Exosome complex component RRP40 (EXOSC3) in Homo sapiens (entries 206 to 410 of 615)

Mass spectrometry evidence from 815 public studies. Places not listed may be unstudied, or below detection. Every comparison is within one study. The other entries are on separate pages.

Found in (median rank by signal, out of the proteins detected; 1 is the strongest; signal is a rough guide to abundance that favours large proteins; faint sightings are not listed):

* TT cells [#2900 of 8100 (1 study)]
* A549 cells (Homo sapiens with Severe acute respiratory syndrome coronavirus 2) [#2000 of 4100 (4 studies, 1700 to 2500)]
* THP-1 cells [#2300 of 5100 (15 studies, middle half 1600 to 3000)]
* NCI-H2030 cells [#2400 of 5600 (2 studies, 2100 to 2700)]
* microglia [#2700 of 7200 (1 study)]
* OE33 cells [#2400 of 5500 (1 study)]
* MO3.13 cells [#1600 of 2400 (2 studies, 1000 to 2100)]
* RC-K8 cells [#2800 of 7800 (1 study)]
* UM-UC-3 cells [#2100 of 4100 (2 studies, 1400 to 2700)]
* lymphoblastoid cells [#1700 of 2700 (1 study)]
* A431/CCKBR cells [#1900 of 3500 (1 study)]
* dermal fibroblasts [#2500 of 6200 (4 studies, 1600 to 3500)]
* Huh7 cells (Homo sapiens with Severe acute respiratory syndrome coronavirus 2) [#2800 of 7600 (1 study)]
* 293T cells (Homo sapiens with Severe acute respiratory syndrome coronavirus 2) [#2800 of 7600 (1 study)]
* liver sinusoidal endothelial cells [#2700 of 6800 (1 study)]
* pancreatic cancer cells [#2600 of 6300 (3 studies, 2200 to 3300)]
* cholangiocytes [#2800 of 7500 (1 study)]
* IGROV1 cells [#2300 of 5200 (1 study)]
* liver endothelial cells [#3000 of 8400 (1 study)]
* ALL-SIL cells [#1900 of 3300 (1 study)]
* small airway [#1700 of 2600 (1 study)]
* stem cell-derived islets [#2200 of 4700 (1 study)]
* iPSC-derived endothelial cells [#2700 of 6700 (1 study)]
* MV4-11 cells [#2600 of 6300 (6 studies, 1100 to 3500)]
* H9 embryonic stem cells [#2200 of 4600 (1 study)]
* PEO1 cells [#2600 of 6300 (1 study)]
* activated CD4+ T cells [#1900 of 3400 (1 study)]
* tumor pericytes [#2500 of 5600 (1 study)]
* MDA-MB-468 cells [#2500 of 5600 (5 studies, 2000 to 4000)]
* KBM-7 cells [#2900 of 7500 (1 study)]
* CD34+ bone marrow cells [#2100 of 4100 (1 study)]
* hESC-derived organoids [#2800 of 7200 (1 study)]
* MOLT-16 cells [#1900 of 3400 (1 study)]
* A549 cells (Homo sapiens with Simian adenovirus Y25 with Severe acute respiratory syndrome coronavirus 2) [#2700 of 6400 (1 study)]
* Panc-1 cells [#2700 of 6600 (5 studies, 860 to 3000)]
* GAMG cells [#2800 of 7000 (2 studies, 2200 to 3400)]
* cortical plate [#1700 of 2600 (1 study)]
* Caco-2 cells (Homo sapiens with Severe acute respiratory syndrome coronavirus 2) [#2400 of 5100 (4 studies, 1800 to 2800)]
* H4 cells [#2400 of 5100 (1 study)]
* induced regulatory T cells [#2000 of 3500 (1 study)]
* PC-3 cells [#2800 of 6900 (7 studies, 1700 to 4200)]
* articular chondrocytes [#2800 of 7200 (1 study)]
* BT-549 cells [#2800 of 7000 (3 studies, 2200 to 4800)]
* COR-L24 cells [#3100 of 8500 (1 study)]
* SW48 cells [#2000 of 3400 (1 study)]
* trophoblast stem cells [#2400 of 5200 (2 studies, 2100 to 2700)]
* P12-ICHIKAWA cells [#1900 of 3300 (1 study)]
* A549 cells [#2700 of 6500 (24 studies, middle half 2000 to 3200)]
* LUHMES cells [#2300 of 4700 (2 studies)]
* blood outgrowth endothelial cells [#3100 of 8300 (1 study)]
* glioblastoma cells [#2500 of 5400 (4 studies, 1900 to 6500)]
* WM239A cells [#2900 of 7200 (1 study)]
* NALM-6 cells [#3100 of 8100 (1 study)]
* CD3+ T cells [#1900 of 3100 (1 study)]
* RPE1 cells [#2100 of 3700 (2 studies, 1800 to 2400)]
* 2102Ep cells [#1900 of 3200 (1 study)]
* Huh7 cells (Homo sapiens with MERS coronavirus) [#2800 of 6900 (1 study)]
* LPS141 cells [#2800 of 6600 (1 study)]
* HUVEC [#2800 of 6500 (5 studies, 2000 to 4200)]
* A549 cells (Homo sapiens with Human adenovirus C serotype 5) [#2600 of 5600 (1 study)]
* KARPAS-45 cells [#2000 of 3400 (1 study)]
* THP-1 cells (Homo sapiens with Semliki Forest virus) [#2400 of 4900 (1 study)]
* lung tumor [#2800 of 6600 (3 studies, 1800 to 3800)]
* SK-N-SH cells [#2000 of 3300 (1 study)]
* NCH82 cells [#1800 of 2600 (1 study)]
* SK-N-BE(2) cells [#2800 of 6600 (2 studies, 1900 to 3700)]
* RERF-LC-KJ cells [#2000 of 3300 (1 study)]
* mammary xenograft tumor (Homo sapiens with Mus musculus) [#3100 of 8100 (1 study)]
* brain organoids (Homo sapiens with Oropouche virus) [#2500 of 5200 (1 study)]
* A549-ACE2 cells [#2600 of 5700 (3 studies, 2000 to 3400)]
* SW480 cells [#3000 of 7400 (6 studies, 1800 to 3700)]
* NT2-D1 cells [#2400 of 4800 (1 study)]
* IMR-32 cells [#2000 of 3200 (1 study)]
* DKFZ-BT40 cells [#2600 of 5600 (1 study)]
* KG-1a cells [#2700 of 6000 (1 study)]
* double-positive cells [#2600 of 5800 (1 study)]
* dental pulp stem cells [#2300 of 4400 (1 study)]
* neurons [#2700 of 5800 (1 study)]
* SEM cells [#3200 of 8100 (1 study)]
* BT40 cells [#2400 of 4600 (1 study)]
* NLF cells [#2100 of 3600 (1 study)]
* LM3 cells [#2600 of 5300 (1 study)]
* GSC456 glioblastoma stem cells [#3000 of 7000 (1 study)]
* NCI-H838 cells [#2000 of 3100 (1 study)]
* cardiac endothelial cells [#3300 of 8400 (1 study)]
* SK-N-SH cells (Homo sapiens with West Nile virus) [#2000 of 3200 (1 study)]
* SK-OV-3 cells [#2500 of 4800 (3 studies, 2200 to 3200)]
* coronary artery endothelial cells [#2500 of 4800 (1 study)]
* OCI-AML5 cells [#2700 of 5900 (1 study)]
* amniotic fluid cells [#1900 of 2700 (1 study)]
* C-28/I2 cells [#2200 of 3800 (1 study)]
* ES-2 cells [#2500 of 4800 (1 study)]
* DKFZ-BT66 cells [#2700 of 5700 (1 study)]
* KM12L4a cells [#2700 of 5600 (1 study)]
* A-498 cells [#3100 of 7400 (1 study)]
* HEL92.1.7 cells [#2700 of 5800 (1 study)]
* chronic lymphocytic leukemia cells [#2000 of 3000 (1 study)]
* cervical squamous cell carcinoma cells [#2900 of 6300 (1 study)]
* N/TERT keratinocytes [#2500 of 4700 (1 study)]
* T cells [#2300 of 3900 (2 studies, 2200 to 2300)]
* HMy2.C1R cells [#3200 of 7700 (1 study)]
* rectal cancer [#2300 of 4000 (1 study)]
* LN-229 cells [#1900 of 2900 (1 study)]
* Caki-1 cells [#2100 of 3400 (1 study)]
* kidney organoids [#2300 of 3800 (2 studies, 2100 to 2400)]
* bone marrow mesenchymal stem cells [#3100 of 7100 (1 study)]
* HBEC3-KT cells [#2500 of 4600 (1 study)]
* A549-ACE2 cells (Homo sapiens with Severe acute respiratory syndrome-related coronavirus) [#2800 of 5700 (1 study)]
* NCI-H1975 cells [#2700 of 5500 (2 studies, 2100 to 3400)]
* EGI-1 cells [#2800 of 5800 (1 study)]
* SNU-423 cells [#3000 of 6600 (1 study)]
* OMM2.3 cells [#2100 of 3300 (1 study)]
* fibroblasts (Homo sapiens with Murine respirovirus) [#3200 of 7300 (1 study)]
* A549-ACE2 cells (Homo sapiens with Severe acute respiratory syndrome coronavirus 2) [#2800 of 5700 (3 studies, 2000 to 3500)]
* fibroblasts (Homo sapiens with human cytomegalovirus) [#3000 of 6600 (1 study)]
* TEX cells [#3000 of 6800 (1 study)]
* DU145 cells [#2900 of 6200 (2 studies, 1600 to 4200)]
* HaCaT cells (Homo sapiens with Human alphaherpesvirus 1) [#2800 of 5800 (1 study)]
* NCI-H1650 cells [#2200 of 3300 (1 study)]
* AC16 cells (Homo sapiens with Severe acute respiratory syndrome coronavirus 2) [#2500 of 4400 (1 study)]
* iPSC-derived cardiac cells [#3100 of 6800 (1 study)]
* 22Rv1 cells [#2700 of 5100 (8 studies, middle half 1800 to 2900)]
* SD-1 cells [#2800 of 5700 (1 study)]
* SK-N-SH cells (Homo sapiens with Japanese encephalitis virus) [#2100 of 3200 (1 study)]
* HCC1937 cells [#2400 of 4100 (1 study)]
* SKM-1 cells [#2900 of 6000 (1 study)]
* patient-derived glioblastoma cells [#2400 of 4100 (1 study)]
* intermediate monocytes [#2400 of 4100 (1 study)]
* SIG-M5 cells [#2900 of 5800 (1 study)]
* H441 cells [#3300 of 7700 (2 studies, 2200 to 4400)]
* SET-2 cells [#2900 of 5900 (1 study)]
* ML-2 cells [#2900 of 5800 (1 study)]
* endothelial colony forming cells [#3500 of 8300 (1 study)]
* THP-1 macrophages (Homo sapiens with Vaccinia virus) [#3200 of 7200 (1 study)]
* Calu-3 cells [#3300 of 7400 (2 studies, 3000 to 3600)]
* KG-1 cells [#2900 of 6000 (1 study)]
* RH36 cells [#2500 of 4300 (1 study)]
* transplanted colon organoids [#2600 of 4700 (1 study)]
* MM.1S cells [#2900 of 5900 (7 studies, 1700 to 3100)]
* neutrophils [#2700 of 5000 (1 study)]
* NBL-S cells [#2400 of 3900 (1 study)]
* PEER cells [#2200 of 3400 (1 study)]
* Hs 578T cells [#2900 of 5600 (2 studies, 2800 to 3000)]
* MOLT-4 cells [#3000 of 6100 (1 study)]
* HFFF2 cells (Homo sapiens with Human betaherpesvirus 5) [#3200 of 6800 (1 study)]
* iPSC-derived astrocytes [#3200 of 6900 (2 studies, 3200 to 3300)]
* HFF-1 cells [#3300 of 7200 (2 studies)]
* Kasumi-1 cells [#2600 of 4500 (3 studies, 2400 to 2800)]
* Expi293F cells [#2300 of 3400 (1 study)]
* Calu-3 cells (Homo sapiens with Severe acute respiratory syndrome coronavirus 2) [#3400 of 7400 (3 studies, 3100 to 4400)]
* PLB-985 cells [#3000 of 5900 (1 study)]
* Ishikawa cells [#2900 of 5400 (2 studies, 2100 to 3600)]
* iPSC-derived neuronal cells [#3400 of 7600 (1 study)]
* induced neurons [#3400 of 7600 (3 studies, 2800 to 4900)]
* SCaBER cells [#2900 of 5400 (1 study)]
* umbilical vein endothelial cells [#3000 of 5900 (2 studies, 2800 to 3300)]
* HPAF-II cells [#2800 of 4900 (1 study)]
* HFFF-TERT fibroblasts (Homo sapiens with Human betaherpesvirus 5) [#3300 of 7000 (2 studies, 2900 to 3700)]
* hTERT RPE-1 cells [#3500 of 7800 (2 studies, 3400 to 3500)]
* monocyte-derived macrophages [#3000 of 5800 (3 studies, 1900 to 3800)]
* BeWo b30 cells [#2500 of 4000 (1 study)]
* SKOV3-IP1 cells [#3100 of 6300 (1 study)]
* telencephalic organoids [#3000 of 5900 (1 study)]
* Huh7 cells (Homo sapiens with SARS coronavirus) [#3200 of 6500 (1 study)]
* lentoid bodies [#3700 of 8700 (1 study)]
* Capan-2 cells [#2800 of 4900 (1 study)]
* NCI-H23 cells [#3100 of 6100 (2 studies, 2200 to 4000)]
* HCCLM3 cells [#3000 of 5800 (1 study)]
* Caco-2 cells [#2900 of 5200 (5 studies, 1500 to 4000)]
* enteroids [#3200 of 6300 (1 study)]
* HSB-2 cells [#2300 of 3300 (1 study)]
* keratinocytes [#2600 of 4100 (4 studies, 2000 to 2700)]
* medulloblastoma [#3400 of 7200 (1 study)]
* BJ-5ta cells [#3200 of 6400 (1 study)]
* HSMM-C3 cells [#2600 of 4100 (1 study)]
* U1 cells (Homo sapiens with Human immunodeficiency virus 1) [#3200 of 6400 (1 study)]
* ovarian clear cell carcinoma cells [#3200 of 6100 (1 study)]
* iPSC-derived midbrain progenitor cells [#3300 of 6700 (1 study)]
* HPNE cells [#2900 of 4900 (1 study)]
* U-937 cells [#3300 of 6400 (3 studies, 2900 to 3700)]
* mesenchymal stem cells [#3400 of 6900 (2 studies, 2800 to 4000)]
* MRC-5 cells [#2400 of 3500 (1 study)]
* iPSC-derived dopaminergic neurons [#3800 of 8800 (1 study)]
* NB4 cells [#3200 of 6000 (1 study)]
* SK-HEP-1 cells [#2500 of 3600 (1 study)]
* GP2d cells [#3200 of 6200 (1 study)]
* iPSC-derived neural cells [#3800 of 8300 (1 study)]
* skin-derived mast cells [#2600 of 4100 (1 study)]
* ovarian tumor [#3700 of 8100 (2 studies, 3700 to 3800)]
* SK-N-SH cells (Homo sapiens with Severe acute respiratory syndrome coronavirus 2) [#2800 of 4600 (1 study)]
* breast [#3200 of 5900 (1 study)]
* MCF7 and T47D cells [#3600 of 7400 (1 study)]
* PL-21 cells [#3200 of 5700 (1 study)]
* EOL-1 cells [#3200 of 5900 (1 study)]
* foreskin fibroblasts [#2900 of 4800 (1 study)]
* THP-1 macrophages [#3200 of 5600 (4 studies, 2200 to 3600)]
* iPSC-derived myoblasts [#3200 of 5700 (1 study)]
* RS4;11 cells [#3300 of 5800 (1 study)]
* LX-2 cells [#3700 of 7300 (2 studies, 3100 to 4200)]
* NCI-H1568 cells [#3600 of 7200 (1 study)]
* JHOC-5 cells [#3600 of 6900 (2 studies, 2800 to 4300)]
* AMO-1 cells [#3100 of 5300 (1 study)]
* HFF-1 cells (Homo sapiens with Human betaherpesvirus 5) [#3100 of 5100 (1 study)]
* pancreatic stellate cells [#2800 of 4200 (1 study)]
* KM12SM cells [#3500 of 6700 (1 study)]